## Caenorhabditis elegans gck-1 (Germinal center kinase 1)

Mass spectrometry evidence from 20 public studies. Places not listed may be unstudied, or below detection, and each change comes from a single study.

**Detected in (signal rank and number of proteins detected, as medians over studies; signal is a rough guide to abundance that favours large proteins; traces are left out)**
- gonad; #970 of 2700 (1 study)
- young adult; #1800 of 5200 (2 studies, 1500 to 2200)
- gravid adult; #1500 of 3400 (1 study)
- L4 larva; #2200 of 6000 (1 study)
- whole organism; #2100 of 4500 (5 studies, 1700 to 2700)
- whole animal; #2300 of 5000 (3 studies, 1800 to 2700)
- whole body; #3000 of 5200 (6 studies, 2200 to 3400)

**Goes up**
- day 6 vs day 0, wild type [insoluble protein aggregates from Caenorhabditis elegans]: 1.6x (n=3)
- cisplatin (300 ug/ml, 6 h) vs untreated [1-day-old adult Caenorhabditis elegans wild-type worms]: 1.4x (n=4)

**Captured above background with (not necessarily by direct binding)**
- TurboID::PRG-1 pull-down vs TurboID::PIE-1 3'UTR control [TurboID proximity-labelling pull-downs from adult Caenorhabditis elegans]: 24x (n=3)

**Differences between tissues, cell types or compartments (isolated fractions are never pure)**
- gonad vs intestine, tissue pooled from five worms [Caenorhabditis elegans]: 5x higher (n=4)